## Proteome of human HG-3 CLL cells under DMSO vehicle (resistance model 1 parental culture) (rows 1–411 of 3700)

HG-3 is an EBV-immortalised cell line derived from chronic lymphocytic leukaemia. These fludarabine-sensitive cells were cultured alongside a line made resistant by intermittent exposure to fludarabine, then given 0.1% DMSO vehicle for 24 hours before whole-cell SWATH mass spectrometry.

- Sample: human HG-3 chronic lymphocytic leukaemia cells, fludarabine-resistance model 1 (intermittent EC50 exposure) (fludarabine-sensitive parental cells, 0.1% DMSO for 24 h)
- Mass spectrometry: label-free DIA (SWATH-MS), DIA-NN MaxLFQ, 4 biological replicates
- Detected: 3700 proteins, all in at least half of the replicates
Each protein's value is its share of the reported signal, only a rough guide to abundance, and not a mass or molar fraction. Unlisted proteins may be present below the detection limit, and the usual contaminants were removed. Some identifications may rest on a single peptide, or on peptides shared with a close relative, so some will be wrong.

rank,gene,protein name,share (%),seen in
1,NPM1,Nucleophosmin,0.94,4/4
2,LDHA,L-lactate dehydrogenase A chain,0.92,4/4
3,PFN1,Profilin-1,0.82,4/4
4,ENO1,Alpha-enolase,0.81,4/4
5,EEF2,Elongation factor 2,0.54,4/4
6,PKM,Pyruvate kinase PKM,0.51,4/4
7,HNRNPK,Heterogeneous nuclear ribonucleoprotein K,0.48,4/4
8,HSPD1,"60 kDa heat shock protein, mitochondrial",0.48,4/4
9,PPIA,Peptidyl-prolyl cis-trans isomerase A,0.45,4/4
10,HSPE1,"10 kDa heat shock protein, mitochondrial",0.44,4/4
11,HSP90AA1,Heat shock protein HSP 90-alpha,0.41,4/4
12,ARHGDIB,Rho GDP-dissociation inhibitor 2,0.41,4/4
13,ATP5F1B,"ATP synthase F(1) complex subunit beta, mitochondrial",0.39,4/4
14,NCL,Nucleolin,0.39,4/4
15,HSPA8,Heat shock cognate 71 kDa protein,0.36,4/4
16,CORO1A,Coronin-1A,0.35,4/4
17,PGK1,Phosphoglycerate kinase 1,0.35,4/4
18,RPS3,Small ribosomal subunit protein uS3,0.34,4/4
19,ALDOA,Fructose-bisphosphate aldolase A,0.33,4/4
20,YWHAE,14-3-3 protein epsilon,0.31,4/4
21,SUB1,Activated RNA polymerase II transcriptional coactivator p15,0.31,4/4
22,HSPA5,Endoplasmic reticulum chaperone BiP,0.3,4/4
23,ATP5F1A,"ATP synthase F(1) complex subunit alpha, mitochondrial",0.3,4/4
24,EIF4A1,Eukaryotic initiation factor 4A-I,0.3,4/4
25,ANXA6,Annexin A6,0.29,4/4
26,PTMA,Prothymosin alpha,0.29,4/4
27,RPS25,Small ribosomal subunit protein eS25,0.29,4/4
28,RPL22,Large ribosomal subunit protein eL22,0.28,4/4
29,HNRNPM,Heterogeneous nuclear ribonucleoprotein M,0.28,4/4
30,LGALS1,Galectin-1,0.27,4/4
31,RPLP2,Large ribosomal subunit protein P2,0.27,4/4
32,HSPA9,"Stress-70 protein, mitochondrial",0.26,4/4
33,HSP90AB1,Heat shock protein HSP 90-beta,0.26,4/4
34,RPSA,Small ribosomal subunit protein uS2,0.26,4/4
35,CFL1,Cofilin-1,0.26,4/4
36,HSP90B1,Endoplasmin,0.25,4/4
37,FLNA,Filamin-A,0.25,4/4
38,MDH2,"Malate dehydrogenase, mitochondrial",0.24,4/4
39,RPS4X,"Small ribosomal subunit protein eS4, X isoform",0.23,4/4
40,HNRNPA2B1,Heterogeneous nuclear ribonucleoproteins A2/B1,0.23,4/4
41,TXN,Thioredoxin,0.23,4/4
42,ARPC5,Actin-related protein 2/3 complex subunit 5,0.23,4/4
43,B2M,Beta-2-microglobulin,0.23,4/4
44,RPS28,Small ribosomal subunit protein eS28,0.22,4/4
45,ATP5MG,"ATP synthase F(0) complex subunit g, mitochondrial",0.22,4/4
46,SLC25A5,ADP/ATP translocase 2,0.21,4/4
47,TUBB4B,Tubulin beta-4B chain,0.21,4/4
48,RPL7,Large ribosomal subunit protein uL30,0.21,4/4
49,GAPDH,Glyceraldehyde-3-phosphate dehydrogenase,0.21,4/4
50,CCT4,T-complex protein 1 subunit delta,0.21,4/4
51,PSME1,Proteasome activator complex subunit 1,0.21,4/4
52,RPL8,Large ribosomal subunit protein uL2,0.21,4/4
53,PCBP2,Poly(rC)-binding protein 2,0.2,4/4
54,TMSB4X,Thymosin beta-4,0.2,4/4
55,RPL30,Large ribosomal subunit protein eL30,0.2,4/4
56,LCP1,Plastin-2,0.2,4/4
57,RPS16,Small ribosomal subunit protein uS9,0.2,4/4
58,ATIC,Bifunctional purine biosynthesis protein ATIC,0.2,4/4
59,NAP1L1,Nucleosome assembly protein 1-like 1,0.2,4/4
60,AK2,"Adenylate kinase 2, mitochondrial",0.2,4/4
61,LDHB,L-lactate dehydrogenase B chain,0.2,4/4
62,SHMT2,"Serine hydroxymethyltransferase, mitochondrial",0.2,4/4
63,PHB1,Prohibitin 1,0.19,4/4
64,PACS1,Phosphofurin acidic cluster sorting protein 1,0.19,4/4
65,PARK7,Parkinson disease protein 7,0.19,4/4
66,RANBP2,E3 SUMO-protein ligase RanBP2,0.19,4/4
67,RPL6,Large ribosomal subunit protein eL6,0.19,4/4
68,PHB2,Prohibitin-2,0.19,4/4
69,RPS2,Small ribosomal subunit protein uS5,0.19,4/4
70,SFPQ,"Splicing factor, proline- and glutamine-rich",0.19,4/4
71,HNRNPU,Heterogeneous nuclear ribonucleoprotein U,0.19,4/4
72,AHCY,Adenosylhomocysteinase,0.18,4/4
73,RPL3,Large ribosomal subunit protein uL3,0.18,4/4
74,PPA1,Inorganic pyrophosphatase,0.18,4/4
75,PGD,"6-phosphogluconate dehydrogenase, decarboxylating",0.17,4/4
76,RPS15A,Small ribosomal subunit protein uS8,0.17,4/4
77,FXN,"Frataxin, mitochondrial",0.17,4/4
78,ILF2,Interleukin enhancer-binding factor 2,0.17,4/4
79,PRDX1,Peroxiredoxin-1,0.17,4/4
80,ARPC4,Actin-related protein 2/3 complex subunit 4,0.17,4/4
81,RPL4,Large ribosomal subunit protein uL4,0.17,4/4
82,RPS11,Small ribosomal subunit protein uS17,0.17,4/4
83,RAN,GTP-binding nuclear protein Ran,0.17,4/4
84,STMN1,Stathmin,0.17,4/4
85,PDIA3,Protein disulfide-isomerase A3,0.17,4/4
86,VCP,Transitional endoplasmic reticulum ATPase,0.17,4/4
87,RPS19,Small ribosomal subunit protein eS19,0.16,4/4
88,HLA-DRA,"HLA class II histocompatibility antigen, DR alpha chain",0.16,4/4
89,LMNA,Prelamin-A/C,0.16,4/4
90,RPL10A,Large ribosomal subunit protein uL1,0.16,4/4
91,MDH1,"Malate dehydrogenase, cytoplasmic",0.16,4/4
92,RPS3A,Small ribosomal subunit protein eS1,0.16,4/4
93,RPS14,Small ribosomal subunit protein uS11,0.16,4/4
94,CCT3,T-complex protein 1 subunit gamma,0.16,4/4
95,RPS8,Small ribosomal subunit protein eS8,0.16,4/4
96,SNRPD3,Small nuclear ribonucleoprotein Sm D3,0.16,4/4
97,MYH9,Myosin-9,0.16,4/4
98,PRDX6,Peroxiredoxin-6,0.16,4/4
99,FBL,rRNA 2'-O-methyltransferase fibrillarin,0.15,4/4
100,WDR1,WD repeat-containing protein 1,0.15,4/4
101,RPS21,Small ribosomal subunit protein eS21,0.15,4/4
102,LMNB1,Lamin-B1,0.15,4/4
103,RRBP1,Ribosome-binding protein 1,0.15,4/4
104,RPL15,Large ribosomal subunit protein eL15,0.15,4/4
105,PAICS,Bifunctional phosphoribosylaminoimidazole carboxylase/phosphoribosylaminoimidazole succinocarboxamide synthetase,0.15,4/4
106,VIM,Vimentin,0.15,4/4
107,TCP1,T-complex protein 1 subunit alpha,0.15,4/4
108,RPL12,Large ribosomal subunit protein uL11,0.15,4/4
109,SYNCRIP,Heterogeneous nuclear ribonucleoprotein Q,0.15,4/4
110,CLTC,Clathrin heavy chain 1,0.15,4/4
111,ARHGDIA,Rho GDP-dissociation inhibitor 1,0.14,4/4
112,HNRNPF,Heterogeneous nuclear ribonucleoprotein F,0.14,4/4
113,SKP1,S-phase kinase-associated protein 1,0.14,4/4
114,RPS6,Small ribosomal subunit protein eS6,0.14,4/4
115,NCOA3,Nuclear receptor coactivator 3,0.14,4/4
116,TUFM,"Elongation factor Tu, mitochondrial",0.14,4/4
117,VDAC2,Non-selective voltage-gated ion channel VDAC2,0.14,4/4
118,TPI1,Triosephosphate isomerase,0.14,4/4
119,VDAC1,Non-selective voltage-gated ion channel VDAC1,0.14,4/4
120,CCT8,T-complex protein 1 subunit theta,0.14,4/4
121,RPL18,Large ribosomal subunit protein eL18,0.14,4/4
122,CCT2,T-complex protein 1 subunit beta,0.14,4/4
123,TALDO1,Transaldolase,0.13,4/4
124,CCT6A,T-complex protein 1 subunit zeta,0.13,4/4
125,NCF2,Neutrophil cytosol factor 2,0.13,4/4
126,KHSRP,Far upstream element-binding protein 2,0.13,4/4
127,PEBP1,Phosphatidylethanolamine-binding protein 1,0.13,4/4
128,RPS23,Small ribosomal subunit protein uS12,0.13,4/4
129,ELAVL1,ELAV-like protein 1,0.13,4/4
130,RPL31,Large ribosomal subunit protein eL31,0.13,4/4
131,RAB7A,Ras-related protein Rab-7a,0.13,4/4
132,XRCC5,X-ray repair cross-complementing protein 5,0.13,4/4
133,TBC1D23,TBC1 domain family member 23,0.13,4/4
134,SNRNP70,U1 small nuclear ribonucleoprotein 70 kDa,0.13,4/4
135,EEF1D,Elongation factor 1-delta,0.13,4/4
136,EIF4H,Eukaryotic translation initiation factor 4H,0.13,4/4
137,CALR,Calreticulin,0.13,4/4
138,GOT2,"Aspartate aminotransferase, mitochondrial",0.13,4/4
139,P4HB,Protein disulfide-isomerase,0.13,4/4
140,ACTR3,Actin-related protein 3,0.13,4/4
141,RANBP1,Ran-specific GTPase-activating protein,0.13,4/4
142,TAGLN2,Transgelin-2,0.12,4/4
143,LSM8,U6 snRNA-associated Sm-like protein LSm8,0.12,4/4
144,MTHFD1,"C-1-tetrahydrofolate synthase, cytoplasmic",0.12,4/4
145,CLIC1,Chloride intracellular channel protein 1,0.12,4/4
146,ACTR3B,Actin-related protein 3B,0.12,4/4
147,RPS5,Small ribosomal subunit protein uS7,0.12,4/4
148,FASN,Fatty acid synthase,0.12,4/4
149,CANX,Calnexin,0.12,4/4
150,PARP1,Poly [ADP-ribose] polymerase 1,0.12,4/4
151,CDC42,Cell division control protein 42 homolog,0.12,4/4
152,ACOT7,Cytosolic acyl coenzyme A thioester hydrolase,0.12,4/4
153,CS,"Citrate synthase, mitochondrial",0.12,4/4
154,LAP3,Cytosol aminopeptidase,0.12,4/4
155,YWHAB,14-3-3 protein beta/alpha,0.12,4/4
156,PGAM1,Phosphoglycerate mutase 1,0.12,4/4
157,TKT,Transketolase,0.12,4/4
158,PDIA6,Protein disulfide-isomerase A6,0.12,4/4
159,FEN1,Flap endonuclease 1,0.11,4/4
160,ATP1A1,Sodium/potassium-transporting ATPase subunit alpha-1,0.11,4/4
161,NONO,Non-POU domain-containing octamer-binding protein,0.11,4/4
162,CHMP4A,Charged multivesicular body protein 4a,0.11,4/4
163,IMPDH2,Inosine-5'-monophosphate dehydrogenase 2,0.11,4/4
164,ILF3,Interleukin enhancer-binding factor 3,0.11,4/4
165,SSBP1,"Single-stranded DNA-binding protein, mitochondrial",0.11,4/4
166,RPL27,Large ribosomal subunit protein eL27,0.11,4/4
167,TFRC,Transferrin receptor protein 1,0.11,4/4
168,LSM3,U6 snRNA-associated Sm-like protein LSm3,0.11,4/4
169,AHSA1,Activator of 90 kDa heat shock protein ATPase homolog 1,0.11,4/4
170,PRDX5,"Peroxiredoxin-5, mitochondrial",0.11,4/4
171,XRCC6,X-ray repair cross-complementing protein 6,0.11,4/4
172,PSMB6,Proteasome subunit beta type-6,0.11,4/4
173,RPL13,Large ribosomal subunit protein eL13,0.11,4/4
174,RAB11FIP1,Rab11 family-interacting protein 1,0.11,4/4
175,HNRNPR,Heterogeneous nuclear ribonucleoprotein R,0.11,4/4
176,ANP32B,Acidic leucine-rich nuclear phosphoprotein 32 family member B,0.11,4/4
177,RACK1,Small ribosomal subunit protein RACK1,0.11,4/4
178,SEPTIN9,Septin-9,0.11,4/4
179,PTBP1,Polypyrimidine tract-binding protein 1,0.1,4/4
180,CCT5,T-complex protein 1 subunit epsilon,0.1,4/4
181,CAPZB,F-actin-capping protein subunit beta,0.1,4/4
182,EEF1B2,Elongation factor 1-beta,0.1,4/4
183,RPL14,Large ribosomal subunit protein eL14,0.1,4/4
184,MSN,Moesin,0.1,4/4
185,GART,Trifunctional purine biosynthetic protein adenosine-3,0.1,4/4
186,FKBP1A,Peptidyl-prolyl cis-trans isomerase FKBP1A,0.1,4/4
187,GSTO1,Glutathione S-transferase omega-1,0.1,4/4
188,UBA1,Ubiquitin-like modifier-activating enzyme 1,0.1,4/4
189,RPL34,Large ribosomal subunit protein eL34,0.1,4/4
190,SON,Protein SON,0.1,4/4
191,FUBP1,Far upstream element-binding protein 1,0.1,4/4
192,RPS10,Small ribosomal subunit protein eS10,0.1,4/4
193,RPRD2,Regulation of nuclear pre-mRNA domain-containing protein 2,0.099,4/4
194,YWHAG,14-3-3 protein gamma,0.099,4/4
195,KPNB1,Importin subunit beta-1,0.099,4/4
196,MT-CO2,Cytochrome c oxidase subunit 2,0.098,4/4
197,TMEM109,Voltage-gated monoatomic cation channel TMEM109,0.098,4/4
198,MCM2,DNA replication licensing factor MCM2,0.098,4/4
199,RPL29,Large ribosomal subunit protein eL29,0.098,4/4
200,RPL28,Large ribosomal subunit protein eL28,0.098,4/4
201,PSMA1,Proteasome subunit alpha type-1,0.097,4/4
202,SLC25A6,ADP/ATP translocase 3,0.097,4/4
203,DARS1,"Aspartate--tRNA ligase, cytoplasmic",0.096,4/4
204,FABP5,Fatty acid-binding protein 5,0.096,4/4
205,RPL7A,Large ribosomal subunit protein eL8,0.096,4/4
206,DHX9,ATP-dependent RNA helicase A,0.095,4/4
207,HNRNPH1,Heterogeneous nuclear ribonucleoprotein H,0.095,4/4
208,WARS1,"Tryptophan--tRNA ligase, cytoplasmic",0.095,4/4
209,RPS9,Small ribosomal subunit protein uS4,0.095,4/4
210,MCM5,DNA replication licensing factor MCM5,0.094,4/4
211,MYO1G,Unconventional myosin-Ig,0.093,4/4
212,PA2G4,Proliferation-associated protein 2G4,0.092,4/4
213,PPP2R1A,Serine/threonine-protein phosphatase 2A 65 kDa regulatory subunit A alpha isoform,0.092,4/4
214,GPI,Glucose-6-phosphate isomerase,0.092,4/4
215,PSMA5,Proteasome subunit alpha type-5,0.091,4/4
216,RPS18,Small ribosomal subunit protein uS13,0.091,4/4
217,TRIM28,Transcription intermediary factor 1-beta,0.091,4/4
218,RAB14,Ras-related protein Rab-14,0.091,4/4
219,RPLP1,Large ribosomal subunit protein P1,0.091,4/4
220,CRYZ,Quinone oxidoreductase,0.09,4/4
221,HSD17B10,3-hydroxyacyl-CoA dehydrogenase type-2,0.09,4/4
222,DUT,"Deoxyuridine 5'-triphosphate nucleotidohydrolase, mitochondrial",0.09,4/4
223,TUBB,Tubulin beta chain,0.09,4/4
224,HLA-DRB1,"HLA class II histocompatibility antigen, DRB1 beta chain",0.09,4/4
225,BICD2,Protein bicaudal D homolog 2,0.09,3/4
226,SRSF3,Serine/arginine-rich splicing factor 3,0.09,4/4
227,OLA1,Obg-like ATPase 1,0.089,4/4
228,HADHB,"Trifunctional enzyme subunit beta, mitochondrial",0.089,4/4
229,TLN1,Talin-1,0.088,4/4
230,HNRNPL,Heterogeneous nuclear ribonucleoprotein L,0.088,4/4
231,RPL11,Large ribosomal subunit protein uL5,0.088,4/4
232,CCT7,T-complex protein 1 subunit eta,0.088,4/4
233,PCNA,Proliferating cell nuclear antigen,0.088,4/4
234,HYOU1,Hypoxia up-regulated protein 1,0.088,4/4
235,GDI2,Rab GDP dissociation inhibitor beta,0.088,4/4
236,TPM4,Tropomyosin alpha-4 chain,0.088,4/4
237,NUTF2,Nuclear transport factor 2,0.086,4/4
238,RPS24,Small ribosomal subunit protein eS24,0.086,4/4
239,ERP29,Endoplasmic reticulum resident protein 29,0.086,4/4
240,MCM7,DNA replication licensing factor MCM7,0.085,4/4
241,RPL35,Large ribosomal subunit protein uL29,0.085,4/4
242,SND1,Staphylococcal nuclease domain-containing protein 1,0.085,4/4
243,MAT2A,S-adenosylmethionine synthase isoform type-2,0.085,4/4
244,RPL17,Large ribosomal subunit protein uL22,0.085,4/4
245,DDX5,Probable ATP-dependent RNA helicase DDX5,0.085,4/4
246,PNP,Purine nucleoside phosphorylase,0.084,4/4
247,EIF6,Eukaryotic translation initiation factor 6,0.084,4/4
248,DDX3X,ATP-dependent RNA helicase DDX3X,0.084,4/4
249,COX4I1,"Cytochrome c oxidase subunit 4 isoform 1, mitochondrial",0.083,4/4
250,GMPS,GMP synthase [glutamine-hydrolyzing],0.083,4/4
251,RNH1,Ribonuclease inhibitor,0.083,4/4
252,CAP1,Adenylyl cyclase-associated protein 1,0.083,4/4
253,CACYBP,Calcyclin-binding protein,0.082,4/4
254,ACP1,Low molecular weight phosphotyrosine protein phosphatase,0.082,4/4
255,ICAM3,Intercellular adhesion molecule 3,0.082,4/4
256,RPL35A,Large ribosomal subunit protein eL33,0.082,4/4
257,CSE1L,Exportin-2,0.082,4/4
258,NACA,"Nascent polypeptide-associated complex subunit alpha, muscle-specific form",0.082,4/4
259,ALDOC,Fructose-bisphosphate aldolase C,0.081,4/4
260,POLR2B,DNA-directed RNA polymerase II subunit RPB2,0.081,4/4
261,EIF4G1,Eukaryotic translation initiation factor 4 gamma 1,0.081,4/4
262,EPRS1,Bifunctional glutamate/proline--tRNA ligase,0.081,4/4
263,RBM14,RNA-binding protein 14,0.081,4/4
264,SF3B2,Splicing factor 3B subunit 2,0.08,4/4
265,PTGES3,Prostaglandin E synthase 3,0.08,4/4
266,ATP5PO,"ATP synthase peripheral stalk subunit OSCP, mitochondrial",0.08,4/4
267,SRSF9,Serine/arginine-rich splicing factor 9,0.08,4/4
268,MCM6,DNA replication licensing factor MCM6,0.08,4/4
269,YBX1,Y-box-binding protein 1,0.08,4/4
270,HSPH1,Heat shock protein 105 kDa,0.079,4/4
271,NASP,Nuclear autoantigenic sperm protein,0.079,4/4
272,GNAI2,Guanine nucleotide-binding protein G(i) subunit alpha-2,0.079,4/4
273,MCM3,DNA replication licensing factor MCM3,0.079,4/4
274,ARPC1B,Actin-related protein 2/3 complex subunit 1B,0.078,4/4
275,PABPC4,Polyadenylate-binding protein 4,0.078,4/4
276,EIF2S1,Eukaryotic translation initiation factor 2 subunit 1,0.078,4/4
277,CNDP2,Cytosolic non-specific dipeptidase,0.078,4/4
278,RPS7,Small ribosomal subunit protein eS7,0.078,4/4
279,NAP1L4,Nucleosome assembly protein 1-like 4,0.077,4/4
280,PRPF19,Pre-mRNA-processing factor 19,0.077,4/4
281,ATXN2L,Ataxin-2-like protein,0.077,4/4
282,PSMA2,Proteasome subunit alpha type-2,0.077,4/4
283,RPS13,Small ribosomal subunit protein uS15,0.077,4/4
284,YWHAZ,14-3-3 protein zeta/delta,0.076,4/4
285,MCM4,DNA replication licensing factor MCM4,0.076,4/4
286,MATR3,Matrin-3,0.075,4/4
287,IDH3A,"Isocitrate dehydrogenase [NAD] subunit alpha, mitochondrial",0.075,4/4
288,BSG,Basigin,0.075,4/4
289,CDC37,Hsp90 co-chaperone Cdc37,0.074,4/4
290,DDOST,Dolichyl-diphosphooligosaccharide--protein glycosyltransferase 48 kDa subunit,0.074,4/4
291,TRAP1,"Heat shock protein 75 kDa, mitochondrial",0.074,4/4
292,COX5A,"Cytochrome c oxidase subunit 5A, mitochondrial",0.073,4/4
293,LRRC59,Leucine-rich repeat-containing protein 59,0.073,4/4
294,DPYSL2,Dihydropyrimidinase-related protein 2,0.073,4/4
295,RALY,RNA-binding protein Raly,0.073,4/4
296,HMGB3,High mobility group protein B3,0.073,4/4
297,FCER2,Low affinity immunoglobulin epsilon Fc receptor,0.073,4/4
298,UBE2V1,Ubiquitin-conjugating enzyme E2 variant 1,0.072,4/4
299,RBM10,RNA-binding protein 10,0.072,4/4
300,RPL19,Large ribosomal subunit protein eL19,0.072,4/4
301,SOD1,Superoxide dismutase [Cu-Zn],0.072,4/4
302,GARS1,Glycine--tRNA ligase,0.072,4/4
303,MACROH2A1,Core histone macro-H2A.1,0.071,4/4
304,TARS1,"Threonine--tRNA ligase 1, cytoplasmic",0.071,4/4
305,COX7A2,"Cytochrome c oxidase subunit 7A2, mitochondrial",0.071,4/4
306,RPS26,Small ribosomal subunit protein eS26,0.071,4/4
307,EIF3A,Eukaryotic translation initiation factor 3 subunit A,0.071,4/4
308,PFN2,Profilin-2,0.071,4/4
309,RPL27A,Large ribosomal subunit protein uL15,0.07,4/4
310,FKBP4,Peptidyl-prolyl cis-trans isomerase FKBP4,0.07,4/4
311,SRI,Sorcin,0.07,4/4
312,PRKDC,DNA-dependent protein kinase catalytic subunit,0.07,4/4
313,TSFM,"Elongation factor Ts, mitochondrial",0.069,4/4
314,RPN1,Dolichyl-diphosphooligosaccharide--protein glycosyltransferase subunit 1,0.069,4/4
315,PDIA4,Protein disulfide-isomerase A4,0.069,4/4
316,HSPA4,Heat shock 70 kDa protein 4,0.069,4/4
317,HCLS1,Hematopoietic lineage cell-specific protein,0.069,4/4
318,VDAC3,Non-selective voltage-gated ion channel VDAC3,0.069,4/4
319,PSMB2,Proteasome subunit beta type-2,0.068,4/4
320,PDCD5,Programmed cell death protein 5,0.068,4/4
321,RPL5,Large ribosomal subunit protein uL18,0.068,4/4
322,HPRT1,Hypoxanthine-guanine phosphoribosyltransferase,0.068,4/4
323,EEF1G,Elongation factor 1-gamma,0.067,4/4
324,VPS18,Vacuolar protein sorting-associated protein 18 homolog,0.067,4/4
325,FUS,RNA-binding protein FUS,0.067,4/4
326,VPS33A,Vacuolar protein sorting-associated protein 33A,0.067,4/4
327,COPA,Coatomer subunit alpha,0.067,4/4
328,RPL23A,Large ribosomal subunit protein uL23,0.066,4/4
329,RPL36,Large ribosomal subunit protein eL36,0.066,4/4
330,ARPC5L,Actin-related protein 2/3 complex subunit 5-like protein,0.066,4/4
331,PFDN2,Prefoldin subunit 2,0.066,4/4
332,PSMB1,Proteasome subunit beta type-1,0.066,4/4
333,BLMH,Bleomycin hydrolase,0.066,4/4
334,KHDRBS1,"KH domain-containing, RNA-binding, signal transduction-associated protein 1",0.066,4/4
335,DLST,"Dihydrolipoyllysine-residue succinyltransferase component of 2-oxoglutarate dehydrogenase complex, mitochondrial",0.065,4/4
336,AHNAK,Neuroblast differentiation-associated protein AHNAK,0.065,4/4
337,LRPPRC,"Leucine-rich PPR motif-containing protein, mitochondrial",0.065,4/4
338,RPL23,Large ribosomal subunit protein uL14,0.065,4/4
339,PSMB7,Proteasome subunit beta type-7,0.065,4/4
340,ARCN1,Coatomer subunit delta,0.065,4/4
341,MARS1,"Methionine--tRNA ligase, cytoplasmic",0.064,4/4
342,RARS1,"Arginine--tRNA ligase, cytoplasmic",0.064,4/4
343,EFHD2,EF-hand domain-containing protein D2,0.064,4/4
344,PSMA3,Proteasome subunit alpha type-3,0.064,4/4
345,SFXN1,Sideroflexin-1,0.064,4/4
346,TTC4,Tetratricopeptide repeat protein 4,0.064,4/4
347,RHOA,Transforming protein RhoA,0.064,4/4
348,RUVBL2,RuvB-like 2,0.064,4/4
349,IARS1,"Isoleucine--tRNA ligase, cytoplasmic",0.063,4/4
350,ACAT1,"Acetyl-CoA acetyltransferase, mitochondrial",0.063,4/4
351,COPB2,Coatomer subunit beta',0.063,4/4
352,RPL18A,Large ribosomal subunit protein eL20,0.063,4/4
353,SUPT16H,FACT complex subunit SPT16,0.063,4/4
354,ACTN4,Alpha-actinin-4,0.063,4/4
355,PPIB,Peptidyl-prolyl cis-trans isomerase B,0.063,4/4
356,SF1,Splicing factor 1,0.063,4/4
357,LYPLA1,Acyl-protein thioesterase 1,0.062,4/4
358,PSMA4,Proteasome subunit alpha type-4,0.062,4/4
359,ARPC2,Actin-related protein 2/3 complex subunit 2,0.062,4/4
360,BANF1,Barrier-to-autointegration factor,0.062,4/4
361,EIF3F,Eukaryotic translation initiation factor 3 subunit F,0.062,4/4
362,PDLIM1,PDZ and LIM domain protein 1,0.062,4/4
363,SNRPD2,Small nuclear ribonucleoprotein Sm D2,0.062,4/4
364,DDX1,ATP-dependent RNA helicase DDX1,0.062,4/4
365,PUF60,Poly(U)-binding-splicing factor PUF60,0.062,4/4
366,ATP5MF,"ATP synthase F(0) complex subunit f, mitochondrial",0.061,4/4
367,COPZ1,Coatomer subunit zeta-1,0.061,4/4
368,HSPB1,Heat shock protein beta-1,0.061,4/4
369,PSAT1,Phosphoserine aminotransferase,0.061,4/4
370,BZW1,eIF5-mimic protein 2,0.061,4/4
371,FH,"Fumarate hydratase, mitochondrial",0.061,4/4
372,NAMPT,Nicotinamide phosphoribosyltransferase,0.061,4/4
373,ACO2,"Aconitate hydratase, mitochondrial",0.061,4/4
374,HNRNPA0,Heterogeneous nuclear ribonucleoprotein A0,0.061,4/4
375,UQCRC2,"Cytochrome b-c1 complex subunit 2, mitochondrial",0.06,4/4
376,BASP1,Brain acid soluble protein 1,0.06,4/4
377,YARS1,"Tyrosine--tRNA ligase, cytoplasmic",0.06,4/4
378,RTCB,RNA-splicing ligase RtcB homolog,0.06,4/4
379,CUTA,Protein CutA,0.06,4/4
380,DDX21,Nucleolar RNA helicase 2,0.06,4/4
381,DDX6,Probable ATP-dependent RNA helicase DDX6,0.06,4/4
382,NUDC,Nuclear migration protein nudC,0.06,4/4
383,VARS1,Valine--tRNA ligase,0.06,4/4
384,SPTAN1,"Spectrin alpha chain, non-erythrocytic 1",0.059,4/4
385,SNRPA1,U2 small nuclear ribonucleoprotein A',0.059,4/4
386,CAD,Multifunctional protein CAD,0.059,4/4
387,CAPRIN1,Caprin-1,0.059,4/4
388,DDX39B,Spliceosome RNA helicase DDX39B,0.059,4/4
389,IPO5,Importin-5,0.058,4/4
390,SRSF6,Serine/arginine-rich splicing factor 6,0.058,4/4
391,GSPT1,Eukaryotic peptide chain release factor GTP-binding subunit ERF3A,0.058,4/4
392,CPOX,"Oxygen-dependent coproporphyrinogen-III oxidase, mitochondrial",0.058,4/4
393,PSIP1,PC4 and SFRS1-interacting protein,0.058,4/4
394,SRSF1,Serine/arginine-rich splicing factor 1,0.058,4/4
395,PRKCSH,Glucosidase 2 subunit beta,0.058,4/4
396,PSMA6,Proteasome subunit alpha type-6,0.058,4/4
397,DDB1,DNA damage-binding protein 1,0.057,4/4
398,SARNP,SAP domain-containing ribonucleoprotein,0.057,4/4
399,MAP4,Microtubule-associated protein 4,0.057,4/4
400,SEPTIN7,Septin-7,0.057,4/4
401,IMMT,MICOS complex subunit MIC60,0.056,4/4
402,ATP5F1C,"ATP synthase F(1) complex subunit gamma, mitochondrial",0.056,4/4
403,G3BP1,Ras GTPase-activating protein-binding protein 1,0.056,4/4
404,PSME2,Proteasome activator complex subunit 2,0.056,4/4
405,APRT,Adenine phosphoribosyltransferase,0.056,4/4
406,SERPINB9,Serpin B9,0.056,4/4
407,GRHPR,Glyoxylate reductase/hydroxypyruvate reductase,0.056,4/4
408,AIMP1,Aminoacyl tRNA synthase complex-interacting multifunctional protein 1,0.056,4/4
409,BIRC6,Dual E2 ubiquitin-conjugating enzyme/E3 ubiquitin-protein ligase BIRC6,0.056,4/4
410,TXNL1,Thioredoxin-like protein 1,0.055,4/4
411,SEC61B,Protein transport protein Sec61 subunit beta,0.055,4/4

Glycolytic enzymes such as lactate dehydrogenase A, alpha-enolase, pyruvate kinase and phosphoglycerate kinase rank near the top, as expected for a rapidly dividing cultured line. The ER chaperones BiP and endoplasmin, which belong to the unfolded protein response, are among the abundant proteins.